## SLC29A1 (Solute carrier family 29 (Nucleoside transporters), member 1), Bos taurus

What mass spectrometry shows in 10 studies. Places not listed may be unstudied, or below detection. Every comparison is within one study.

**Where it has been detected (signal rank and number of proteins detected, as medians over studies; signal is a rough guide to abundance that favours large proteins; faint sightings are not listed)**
- milk (Bos mutus with Bos taurus) | rank 120 of 410 (1 study)
- milk | rank 190 of 410 (1 study)
- cumulus cells | rank 440 of 2100 (1 study)
- myoblasts | rank 1100 of 4800 (1 study)
- corpus luteum | rank 910 of 1700 (1 study)
- testis | rank 1600 of 4400 (1 study)
- blastocyst | rank 1400 of 2300 (1 study)
- kidney | rank 3100 of 5200 (1 study)

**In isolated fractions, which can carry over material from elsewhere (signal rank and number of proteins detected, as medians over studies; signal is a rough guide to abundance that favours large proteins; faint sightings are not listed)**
- milk, extracellular vesicles | rank 86 of 500 (1 study)
- blood serum, filter-retained particles | rank 310 of 1100 (1 study)
- heart, mitochondria | rank 880 of 3500 (1 study)

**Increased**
- primary bovine myoblast lines derived from skeletal muscle and expanded in culture | conventional differentiation medium vs undifferentiated myoblasts in myoblast medium | 3.6x (n=2)